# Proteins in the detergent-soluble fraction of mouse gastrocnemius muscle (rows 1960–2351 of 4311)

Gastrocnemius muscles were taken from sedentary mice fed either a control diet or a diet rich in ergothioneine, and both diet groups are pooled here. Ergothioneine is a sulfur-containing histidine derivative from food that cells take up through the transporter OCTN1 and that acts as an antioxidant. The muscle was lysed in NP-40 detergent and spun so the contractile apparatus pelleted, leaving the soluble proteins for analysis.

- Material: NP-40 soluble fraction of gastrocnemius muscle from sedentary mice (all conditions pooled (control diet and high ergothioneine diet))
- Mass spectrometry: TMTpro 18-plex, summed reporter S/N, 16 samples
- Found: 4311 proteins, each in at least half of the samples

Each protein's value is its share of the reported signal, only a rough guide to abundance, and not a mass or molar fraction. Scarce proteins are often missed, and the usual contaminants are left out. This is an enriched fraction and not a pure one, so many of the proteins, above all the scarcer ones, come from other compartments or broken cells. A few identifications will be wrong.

Uchl3 (Ubiquitin carboxyl-terminal hydrolase isozyme L3): 97 ppm; Sorbs2 (Sorbin and SH3 domain-containing protein 2): 97 ppm; Lpp (Lipoma-preferred partner homolog): 97 ppm; Pdgfrb (Platelet-derived growth factor receptor beta): 97 ppm; Magt1 (Dolichyl-diphosphooligosaccharide--protein glycosyltransferase subunit MAGT1): 97 ppm; Mtnd5 (NADH-ubiquinone oxidoreductase chain 5): 96 ppm; Akap1 (A-kinase anchor protein 1, mitochondrial): 96 ppm; Ero1a (ERO1-like protein alpha): 96 ppm; Osbpl9 (Oxysterol-binding protein-related protein 9): 96 ppm; Dcaf11 (DDB1- and CUL4-associated factor 11): 96 ppm; Ctbp2 (C-terminal-binding protein 2): 96 ppm; Prkg1 (cGMP-dependent protein kinase 1): 96 ppm; Adi1 (Acireductone dioxygenase): 96 ppm; Gstt2 (Glutathione S-transferase theta-2): 96 ppm; Ccdc22 (Coiled-coil domain-containing protein 22): 96 ppm; Arf5 (ADP-ribosylation factor 5): 96 ppm; Clec16a (Protein CLEC16A): 96 ppm; Qki (KH domain-containing RNA-binding protein QKI): 96 ppm; Ccz1 (Vacuolar fusion protein CCZ1 homolog): 96 ppm; Adh7 (All-trans-retinol dehydrogenase [NAD(+)] ADH7): 96 ppm.
Pfdn6 (Prefoldin subunit 6): 96 ppm; Ctsb (Cathepsin B): 95 ppm; Fry (Protein furry homolog): 95 ppm; H2ax (Histone H2AX): 95 ppm; Rab5c (Ras-related protein Rab-5C): 95 ppm; Cdipt (CDP-diacylglycerol--inositol 3-phosphatidyltransferase): 95 ppm; Ddx46 (Probable ATP-dependent RNA helicase DDX46): 95 ppm; Ube2g1 (Ubiquitin-conjugating enzyme E2 G1): 95 ppm; Cert1 (Ceramide transfer protein): 95 ppm; Hcfc1 (Host cell factor 1): 95 ppm; Brox (BRO1 domain-containing protein BROX): 95 ppm; Sec22b (Vesicle-trafficking protein SEC22b): 95 ppm; Rhob (Rho-related GTP-binding protein RhoB): 95 ppm; Exoc7 (Exocyst complex component 7): 95 ppm; Osgep (Probable tRNA N6-adenosine threonylcarbamoyltransferase): 94 ppm; Acat2 (Acetyl-CoA acetyltransferase, cytosolic): 94 ppm; Wls (Protein wntless homolog): 94 ppm; Lclat1 (Lysocardiolipin acyltransferase 1): 94 ppm; Cox6a2 (Cytochrome c oxidase subunit 6A2, mitochondrial): 94 ppm; Otulin (Ubiquitin thioesterase otulin): 94 ppm.
Afg2a (ATPase family gene 2 protein homolog A): 94 ppm; Itga5 (Integrin alpha-5): 94 ppm; Stambp (STAM-binding protein): 94 ppm; Hnmt (Histamine N-methyltransferase): 94 ppm; Cops8 (COP9 signalosome complex subunit 8): 94 ppm; Scfd2 (Sec1 family domain-containing protein 2): 94 ppm; Cc2d1b (Coiled-coil and C2 domain-containing protein 1B): 94 ppm; Rap1a (Ras-related protein Rap-1A): 94 ppm; Chd4 (Chromodomain-helicase-DNA-binding protein 4): 94 ppm; Stat3 (Signal transducer and activator of transcription 3): 94 ppm; Scn1b (Sodium channel regulatory subunit beta-1): 94 ppm; Lancl2 (LanC-like protein 2): 94 ppm; Tmem182 (Transmembrane protein 182): 94 ppm; Rpl3 (Large ribosomal subunit protein uL3): 94 ppm; Mrps16 (Small ribosomal subunit protein bS16m): 94 ppm; Mvk (Mevalonate kinase): 94 ppm; H1-5 (Histone H1.5): 93 ppm; Dnajb11 (DnaJ homolog subfamily B member 11): 93 ppm; Suox (Sulfite oxidase, mitochondrial): 93 ppm; Cstb (Cystatin-B): 93 ppm.
Mcur1 (Mitochondrial calcium uniporter regulator 1): 93 ppm; Fus (RNA-binding protein FUS): 93 ppm; Nudt19 (Acyl-coenzyme A diphosphatase NUDT19): 93 ppm; Prob1 (Proline-rich basic protein 1): 93 ppm; Mrps34 (Small ribosomal subunit protein mS34): 93 ppm; Dnm1 (Dynamin-1): 92 ppm; Enpep (Glutamyl aminopeptidase): 92 ppm; Vcan (Versican core protein): 92 ppm; Ppox (Protoporphyrinogen oxidase): 92 ppm; Mrpl28 (Large ribosomal subunit protein bL28m): 92 ppm; Tmem223 (Transmembrane protein 223): 92 ppm; Usp10 (Ubiquitin carboxyl-terminal hydrolase 10): 92 ppm; H4c1 (Histone H4): 92 ppm; Ndufaf5 (Arginine-hydroxylase NDUFAF5, mitochondrial): 92 ppm; Pggt1b (Geranylgeranyl transferase type-1 subunit beta): 92 ppm; Cnn3 (Calponin-3): 92 ppm; Abcb1b (ATP-dependent translocase ABCB1): 92 ppm; Scrn2 (Secernin-2): 91 ppm; Xrcc6 (X-ray repair cross-complementing protein 6): 91 ppm; Atg3 (Ubiquitin-like-conjugating enzyme ATG3): 91 ppm.
Ublcp1 (Ubiquitin-like domain-containing CTD phosphatase 1): 91 ppm; Dars2 (Aspartate--tRNA ligase, mitochondrial): 91 ppm; Set (Protein SET): 91 ppm; Rpl26 (Large ribosomal subunit protein uL24): 91 ppm; Zer1 (Protein zer-1 homolog): 91 ppm; Sec24a (Protein transport protein Sec24A): 91 ppm; Rps28 (Small ribosomal subunit protein eS28): 91 ppm; Rpl29 (Large ribosomal subunit protein eL29): 91 ppm; Fbln5 (Fibulin-5): 91 ppm; Mia2 (Melanoma inhibitory activity protein 2): 90 ppm; Phykpl (5-phosphohydroxy-L-lysine phospho-lyase): 90 ppm; Supt5h (Transcription elongation factor SPT5): 90 ppm; Mrps15 (Small ribosomal subunit protein uS15m): 90 ppm; Prkcd (Protein kinase C delta type): 90 ppm; Cnot1 (CCR4-NOT transcription complex subunit 1): 90 ppm; Echdc1 (Ethylmalonyl-CoA decarboxylase): 90 ppm; Aldoart2 (Fructose-bisphosphate aldolase): 90 ppm; Hgs (Hepatocyte growth factor-regulated tyrosine kinase substrate): 90 ppm; Kctd12 (BTB/POZ domain-containing protein KCTD12): 90 ppm; Enoph1 (Enolase-phosphatase E1): 90 ppm.
Ube2b (Ubiquitin-conjugating enzyme E2 B): 90 ppm; Dynlrb1 (Dynein light chain roadblock-type 1): 89 ppm; Asb13 (Ankyrin repeat and SOCS box protein 13): 89 ppm; Phospho1 (Phosphoethanolamine/phosphocholine phosphatase): 89 ppm; Chmp2a (Charged multivesicular body protein 2a): 89 ppm; Micu3 (Calcium uptake protein 3, mitochondrial): 89 ppm; Tfeb (Transcription factor EB): 89 ppm; Phpt1 (14 kDa phosphohistidine phosphatase): 89 ppm; Hexa (Beta-hexosaminidase subunit alpha): 89 ppm; Ssbp1 (Single-stranded DNA binding protein 1): 89 ppm; Snrpa (U1 small nuclear ribonucleoprotein A): 89 ppm; Vmp1 (Vacuole membrane protein 1): 89 ppm; Osbpl10 (Oxysterol-binding protein-related protein 10): 89 ppm; Gipc1 (PDZ domain-containing protein GIPC1): 89 ppm; Icam2 (Intercellular adhesion molecule 2): 89 ppm; Mcam (Cell surface glycoprotein MUC18): 89 ppm; Urod (Uroporphyrinogen decarboxylase): 89 ppm; C9 (Complement component C9): 89 ppm; Amacr (Alpha-methylacyl-CoA racemase): 88 ppm; Acp2 (Lysosomal acid phosphatase): 88 ppm.
Ighg2b (Immunoglobulin heavy constant gamma 2B): 88 ppm; Galnt2 (Polypeptide N-acetylgalactosaminyltransferase 2): 88 ppm; Caprin1 (Caprin-1): 88 ppm; Septin8 (Septin-8): 88 ppm; Mdp1 (Magnesium-dependent phosphatase 1): 88 ppm; Sra1 (Steroid receptor RNA activator 1): 88 ppm; Slc27a4 (Long-chain fatty acid transport protein 4): 88 ppm; Trappc9 (Trafficking protein particle complex subunit 9): 88 ppm; Cdh5 (Cadherin-5): 88 ppm; Selenoo (Protein adenylyltransferase SelO, mitochondrial): 88 ppm; Cpox (Oxygen-dependent coproporphyrinogen-III oxidase, mitochondrial): 88 ppm; Vps35l (VPS35 endosomal protein-sorting factor-like): 87 ppm; Dis3l2 (DIS3-like exonuclease 2): 87 ppm; Edf1 (Endothelial differentiation-related factor 1): 87 ppm; Ap4e1 (AP-4 complex subunit epsilon-1): 87 ppm; Ccar1 (Cell division cycle and apoptosis regulator protein 1): 87 ppm; Cpne3 (Copine-3): 87 ppm; Ppp2r5b (Serine/threonine-protein phosphatase 2A 56 kDa regulatory subunit beta isoform): 87 ppm; Tbc1d8 (TBC1 domain family member 8): 87 ppm; Fntb (Protein farnesyltransferase subunit beta): 87 ppm.
Fth1 (Ferritin heavy chain): 87 ppm; Eef2k (Eukaryotic elongation factor 2 kinase): 87 ppm; Lxn (Latexin): 87 ppm; Ccdc93 (Coiled-coil domain-containing protein 93): 86 ppm; Ranbp3 (Ran-binding protein 3): 86 ppm; Fam98b (Protein FAM98B): 86 ppm; Exoc2 (Exocyst complex component 2): 86 ppm; Gabarapl2 (Gamma-aminobutyric acid receptor-associated protein-like 2): 86 ppm; Metap1 (Methionine aminopeptidase 1): 86 ppm; Txn2 (Thioredoxin, mitochondrial): 86 ppm; Gucy1b1 (Guanylate cyclase soluble subunit beta-1): 86 ppm; Txnrd2 (Thioredoxin reductase 2, mitochondrial): 86 ppm; Aup1 (Lipid droplet-regulating VLDL assembly factor AUP1): 86 ppm; Tex2 (Testis-expressed protein 2): 86 ppm; Tcerg1 (Transcription elongation regulator 1): 86 ppm; Bcl2l13 (Bcl-2-like protein 13): 86 ppm; Sts (Steryl-sulfatase): 86 ppm; Crbn (Protein cereblon): 86 ppm; Kif21a (Kinesin-like protein KIF21A): 86 ppm; Arfgap1 (ADP-ribosylation factor GTPase-activating protein 1): 86 ppm.
Arhgap1 (Rho GTPase-activating protein 1): 86 ppm; Crip1 (Cysteine-rich protein 1): 85 ppm; Mpp1 (55 kDa erythrocyte membrane protein): 85 ppm; Ndufb8 (NADH dehydrogenase [ubiquinone] 1 beta subcomplex subunit 8, mitochondrial): 85 ppm; Itgb1bp2 (Integrin beta-1-binding protein 2): 85 ppm; Clic5 (Chloride intracellular channel protein 5): 85 ppm; Tom1 (Target of Myb1 membrane trafficking protein): 85 ppm; Nup160 (Nuclear pore complex protein Nup160): 85 ppm; Arih2 (E3 ubiquitin-protein ligase ARIH2): 85 ppm; Ighg2c (Immunoglobulin heavy constant gamma 2C): 85 ppm; Cept1 (Choline/ethanolaminephosphotransferase 1): 85 ppm; Mrpl44 (Large ribosomal subunit protein mL44): 85 ppm; Nfkb1 (Nuclear factor NF-kappa-B p105 subunit): 85 ppm; Gde1 (Glycerophosphodiester phosphodiesterase 1): 85 ppm; Dennd3 (DENN domain-containing protein 3): 85 ppm; Dennd4b (DENN domain-containing protein 4B): 85 ppm; Hnrnpab (Heterogeneous nuclear ribonucleoprotein A/B): 85 ppm; Stx12 (Syntaxin-12): 85 ppm; Elmod2 (ELMO domain-containing protein 2): 85 ppm; Aprt (Adenine phosphoribosyltransferase): 85 ppm.
Abcb10 (ATP-binding cassette sub-family B member 10, mitochondrial): 84 ppm; Npc1 (NPC intracellular cholesterol transporter 1): 84 ppm; Csnk1a1 (Casein kinase I isoform alpha): 84 ppm; Rpl27a (Large ribosomal subunit protein uL15): 84 ppm; Eif2b4 (Translation initiation factor eIF2B subunit delta): 84 ppm; Sh3kbp1 (SH3 domain-containing kinase-binding protein 1): 84 ppm; Rrm1 (Ribonucleoside-diphosphate reductase large subunit): 84 ppm; Trappc3 (Trafficking protein particle complex subunit 3): 84 ppm; Aamp (Angio-associated migratory protein): 84 ppm; Gnl1 (Guanine nucleotide-binding protein-like 1): 84 ppm; Tmem177 (Transmembrane protein 177): 84 ppm; Ostf1 (Osteoclast-stimulating factor 1): 84 ppm; Chchd2 (Coiled-coil-helix-coiled-coil-helix domain-containing protein 2): 84 ppm; P4ha1 (Prolyl 4-hydroxylase subunit alpha-1): 84 ppm; Dazap1 (DAZ-associated protein 1): 83 ppm; Stat1 (Signal transducer and activator of transcription 1): 83 ppm; Parva (Alpha-parvin): 83 ppm; Tgfbi (Transforming growth factor-beta-induced protein ig-h3): 83 ppm; Tmx1 (Thioredoxin-related transmembrane protein 1): 83 ppm; U2af2 (Splicing factor U2AF 65 kDa subunit): 83 ppm.
Lims1 (LIM and senescent cell antigen-like-containing domain protein): 83 ppm; Psmf1 (Proteasome inhibitor PI31 subunit): 83 ppm; Hsd17b11 (Estradiol 17-beta-dehydrogenase 11): 83 ppm; Srrm2 (Serine/arginine repetitive matrix protein 2): 83 ppm; Ywhaq (14-3-3 protein theta): 83 ppm; Atg4a (Cysteine protease ATG4A): 83 ppm; Crip2 (Cysteine-rich protein 2): 83 ppm; Rpl12 (Large ribosomal subunit protein uL11): 83 ppm; Mars2 (Methionine--tRNA ligase, mitochondrial): 83 ppm; Fkbp7 (Peptidyl-prolyl cis-trans isomerase FKBP7): 83 ppm; Gns (N-acetylglucosamine-6-sulfatase): 83 ppm; Phgdh (D-3-phosphoglycerate dehydrogenase): 83 ppm; Cd47 (Leukocyte surface antigen CD47): 83 ppm; Arhgef6 (Rho guanine nucleotide exchange factor 6): 83 ppm; Fdxr (NADPH:adrenodoxin oxidoreductase, mitochondrial): 82 ppm; Sec16a (Protein transport protein Sec16A): 82 ppm; Add1 (Alpha-adducin): 82 ppm; Tm9sf2 (Transmembrane 9 superfamily member 2): 82 ppm; Fmo2 (Dimethylaniline monooxygenase [N-oxide-forming] 2): 82 ppm; Umps (Uridine 5'-monophosphate synthase): 82 ppm.
Asb10 (Ankyrin repeat and SOCS box protein 10): 82 ppm; Vti1b (Vesicle transport through interaction with t-SNAREs homolog 1B): 82 ppm; Rbm25 (RNA-binding protein 25): 82 ppm; Sec13 (Protein SEC13 homolog): 82 ppm; Ppp6r1 (Serine/threonine-protein phosphatase 6 regulatory subunit 1): 82 ppm; Mul1 (Mitochondrial ubiquitin ligase activator of NFKB 1): 82 ppm; Top3b (DNA topoisomerase 3-beta-1): 82 ppm; Rab5b (Ras-related protein Rab-5B): 82 ppm; Alg2 (Alpha-1,3/1,6-mannosyltransferase ALG2): 82 ppm; Atp6v1d (V-type proton ATPase subunit D): 82 ppm; Anp32e (Acidic leucine-rich nuclear phosphoprotein 32 family member E): 82 ppm; Zyx (Zyxin): 82 ppm; Acy3 (N-acyl-aromatic-L-amino acid amidohydrolase (carboxylate-forming)): 82 ppm; Cdc42bpa (Serine/threonine-protein kinase MRCK alpha): 82 ppm; Stat6 (Signal transducer and transcription activator 6): 81 ppm; Gsr (Glutathione reductase, mitochondrial): 81 ppm; Lbr (Delta(14)-sterol reductase LBR): 81 ppm; Fkbp8 (Peptidyl-prolyl cis-trans isomerase FKBP8): 81 ppm; Retreg1 (Reticulophagy regulator 1): 81 ppm; H3c2 (Histone H3.2): 81 ppm.
Trappc8 (Trafficking protein particle complex 8): 81 ppm; Stk24 (Serine/threonine-protein kinase 24): 81 ppm; Rufy3 (Protein RUFY3): 81 ppm; Prorsd1 (Prolyl-tRNA synthetase associated domain-containing protein 1): 81 ppm; Memo1 (Protein MEMO1): 81 ppm; Chkb (Choline/ethanolamine kinase): 81 ppm; Phkg2 (Phosphorylase b kinase gamma catalytic chain, liver/testis isoform): 81 ppm; Erbin (Erbin): 81 ppm; Mrpl41 (Large ribosomal subunit protein mL41): 81 ppm; Iba57 (Iron-sulfur cluster assembly factor IBA57, mitochondrial): 81 ppm; Mrpl1 (Large ribosomal subunit protein uL1m): 81 ppm; Snx27 (Sorting nexin-27): 81 ppm; Kcnma1 (Calcium-activated potassium channel subunit alpha-1): 81 ppm; D3Ertd751e (UPF0462 protein C4orf33 homolog): 81 ppm; Ppif (Peptidyl-prolyl cis-trans isomerase F, mitochondrial): 81 ppm; Camk1 (Calcium/calmodulin-dependent protein kinase type 1): 80 ppm; Sfxn3 (Sideroflexin-3): 80 ppm; Psph (Phosphoserine phosphatase): 80 ppm; Ccdc124 (Coiled-coil domain-containing protein 124): 80 ppm; Cryl1 (Lambda-crystallin homolog): 80 ppm.
H2-K1 (H-2 class I histocompatibility antigen, K-B alpha chain): 80 ppm; Washc5 (WASH complex subunit 5): 80 ppm; Ociad2 (OCIA domain-containing protein 2): 80 ppm; Dcxr (L-xylulose reductase): 80 ppm; Clint1 (Clathrin interactor 1): 80 ppm; C8a (Complement component C8 alpha chain): 80 ppm; Nudt16 (U8 snoRNA-decapping enzyme): 80 ppm; Aip (AH receptor-interacting protein): 80 ppm; Heatr3 (HEAT repeat-containing protein 3): 80 ppm; Galk1 (Galactokinase): 80 ppm; Gtpbp1 (GTP-binding protein 1): 80 ppm; Babam1 (BRISC and BRCA1-A complex member 1): 80 ppm; Clpb (Mitochondrial disaggregase): 79 ppm; Bola3 (BolA-like protein 3): 79 ppm; Abca9 (ATP-binding cassette sub-family A member 9): 79 ppm; Rhog (Rho-related GTP-binding protein RhoG): 79 ppm; Dnaja3 (DnaJ homolog subfamily A member 3, mitochondrial): 79 ppm; Asb4 (Ankyrin repeat and SOCS box protein 4): 79 ppm; Dlg1 (Disks large homolog 1): 79 ppm; Clec10a (C-type lectin domain family 10 member A): 79 ppm.
Lmnb2 (Lamin-B2): 79 ppm; Steap4 (Metalloreductase STEAP4): 79 ppm; Arhgdib (Rho GDP-dissociation inhibitor 2): 79 ppm; Afdn (Afadin): 79 ppm; Tbca (Tubulin-specific chaperone A): 79 ppm; Dnaaf5 (Dynein axonemal assembly factor 5): 79 ppm; Rpl18 (Large ribosomal subunit protein eL18): 79 ppm; Cox7c (Cytochrome c oxidase subunit 7C, mitochondrial): 79 ppm; Ube2h (Ubiquitin-conjugating enzyme E2 H): 79 ppm; Sympk (Symplekin): 79 ppm; Ube2f (NEDD8-conjugating enzyme UBE2F): 78 ppm; Eppk1 (Epiplakin): 78 ppm; Dpp4 (Dipeptidyl peptidase 4): 78 ppm; Chmp5 (Charged multivesicular body protein 5): 78 ppm; Sult1a1 (Sulfotransferase): 78 ppm; Myl2 (Myosin regulatory light chain 2, ventricular/cardiac muscle isoform): 78 ppm; Plxna4 (Plexin-A4): 78 ppm; Senp8 (Sentrin-specific protease 8): 78 ppm; Flot2 (Flotillin-2): 78 ppm; Macroh2a1 (Core histone macro-H2A.1): 78 ppm.
Eef1e1 (Eukaryotic translation elongation factor 1 epsilon-1): 78 ppm; Pdxp (Chronophin): 78 ppm; Psme3 (Proteasome activator complex subunit 3): 78 ppm; Itih2 (Inter-alpha-trypsin inhibitor heavy chain H2): 78 ppm; Myoz1 (Myozenin-1): 78 ppm; Rac2 (Ras-related C3 botulinum toxin substrate 2): 78 ppm; Qsox1 (Sulfhydryl oxidase 1): 77 ppm; Stk39 (STE20/SPS1-related proline-alanine-rich protein kinase): 77 ppm; Dhx15 (ATP-dependent RNA helicase DHX15): 77 ppm; Otof (Otoferlin): 77 ppm; Fdps (Farnesyl pyrophosphate synthase): 77 ppm; Mrpl23 (Large ribosomal subunit protein uL23m): 77 ppm; Tbce (Tubulin-specific chaperone E): 77 ppm; Ddah1 (N(G),N(G)-dimethylarginine dimethylaminohydrolase 1): 77 ppm; Kyat1 (Kynurenine--oxoglutarate transaminase 1): 77 ppm; Rmc1 (Regulator of MON1-CCZ1 complex): 77 ppm; Ccdc6 (Coiled-coil domain-containing protein 6): 77 ppm; Igbp1 (Immunoglobulin-binding protein 1): 77 ppm; Cln5 (Bis(monoacylglycero)phosphate synthase CLN5): 77 ppm; Pde4dip (Myomegalin): 77 ppm.
Capn3 (Calpain-3): 77 ppm; Rpl22 (Large ribosomal subunit protein eL22): 77 ppm; Ppm1l (Protein phosphatase 1L): 77 ppm; Rab11fip5 (Rab11 family-interacting protein 5): 77 ppm; Pin4 (Peptidyl-prolyl cis-trans isomerase NIMA-interacting 4): 77 ppm; Plaat3 (Phospholipase A and acyltransferase 3): 77 ppm; Hprt1 (Hypoxanthine-guanine phosphoribosyltransferase): 76 ppm; Rnf14 (E3 ubiquitin-protein ligase RNF14): 76 ppm; C8b (Complement component C8 beta chain): 76 ppm; Tsc1 (Hamartin): 76 ppm; Hspa12a (Heat shock 70 kDa protein 12A): 76 ppm; Uhrf1bp1 (UHRF1 (ICBP90)-binding protein 1): 76 ppm; Cav3 (Caveolin-3): 76 ppm; Mon2 (Protein MON2 homolog): 76 ppm; Hm13 (Signal peptide peptidase): 76 ppm; Fscn1 (Fascin): 76 ppm; Slc25a42 (Mitochondrial coenzyme A transporter SLC25A42): 76 ppm; N4bp1 (NEDD4-binding protein 1): 76 ppm; Mrpl49 (Large ribosomal subunit protein mL49): 76 ppm; Popdc1 (Popeye domain-containing protein 1): 76 ppm.
S100a10 (Protein S100-A10): 76 ppm; Ogfr (Opioid growth factor receptor): 76 ppm; Tmed9 (Transmembrane emp24 domain-containing protein 9): 76 ppm; Smap1 (Stromal membrane-associated protein 1): 76 ppm; Mtco1 (Cytochrome c oxidase subunit 1): 75 ppm; Nudt15 (Nucleotide triphosphate diphosphatase NUDT15): 75 ppm; Rbfox1 (RNA binding protein fox-1 homolog 1): 75 ppm; Nudt9 (ADP-ribose pyrophosphatase, mitochondrial): 75 ppm; Son (Protein SON): 75 ppm; Pkn2 (Serine/threonine-protein kinase N2): 75 ppm; Acbd3 (Golgi resident protein GCP60): 75 ppm; Aox1 (Aldehyde oxidase 1): 75 ppm; Ikbkb (Inhibitor of nuclear factor kappa-B kinase subunit beta): 75 ppm; Dguok (Deoxyguanosine kinase, mitochondrial): 75 ppm; Eif2b1 (Translation initiation factor eIF2B subunit alpha): 75 ppm; Hspa2 (Heat shock-related 70 kDa protein 2): 75 ppm; Iscu (Iron-sulfur cluster assembly enzyme ISCU): 75 ppm; Abcg2 (Broad substrate specificity ATP-binding cassette transporter ABCG2): 75 ppm; Arl2 (ADP-ribosylation factor-like protein 2): 75 ppm; Ptdss2 (Phosphatidylserine synthase 2): 75 ppm.
Gab1 (GRB2-associated-binding protein 1): 74 ppm; Pctp (Phosphatidylcholine transfer protein): 74 ppm; Ncln (BOS complex subunit NCLN): 74 ppm; Ltn1 (E3 ubiquitin-protein ligase listerin): 74 ppm; Ccny (Cyclin-Y): 74 ppm; Ivns1abp (Influenza virus NS1A-binding protein homolog): 74 ppm; Dnajb5 (DnaJ homolog subfamily B member 5): 74 ppm; Slc16a1 (Monocarboxylate transporter 1): 74 ppm; Rragd (Ras-related GTP-binding protein D): 74 ppm; Pip5k1c (Phosphatidylinositol 4-phosphate 5-kinase type-1 gamma): 74 ppm; Cox7a1 (Cytochrome c oxidase subunit 7A1, mitochondrial): 74 ppm; Dnaja1 (DnaJ homolog subfamily A member 1): 74 ppm; Tmem214 (Transmembrane protein 214): 74 ppm; Stx4 (Syntaxin-4): 74 ppm; Minpp1 (Multiple inositol polyphosphate phosphatase 1): 74 ppm; Trappc12 (Trafficking protein particle complex subunit 12): 74 ppm; Rbbp9 (Serine hydrolase RBBP9): 74 ppm; Erlin2 (Erlin-2): 74 ppm; Stx8 (Syntaxin-8): 74 ppm; Aldh3a2 (Aldehyde dehydrogenase family 3 member A2): 74 ppm.
Ptpn23 (Tyrosine-protein phosphatase non-receptor type 23): 74 ppm; Dnajb4 (DnaJ homolog subfamily B member 4): 74 ppm; Plcb3 (1-phosphatidylinositol 4,5-bisphosphate phosphodiesterase beta-3): 74 ppm; Gdpd1 (Lysophospholipase D GDPD1): 74 ppm; Micos10 (MICOS complex subunit Mic10): 73 ppm; Nr3c1 (Glucocorticoid receptor): 73 ppm; Chac2 (Putative glutathione-specific gamma-glutamylcyclotransferase 2): 73 ppm; Fam181a (####Family with sequence similarity 181, member A): 73 ppm; Gna11 (Guanine nucleotide-binding protein subunit alpha-11): 73 ppm; Cygb (Cytoglobin): 73 ppm; Lypla2 (Acyl-protein thioesterase 2): 73 ppm; Pdpk1 (3-phosphoinositide-dependent protein kinase 1): 73 ppm.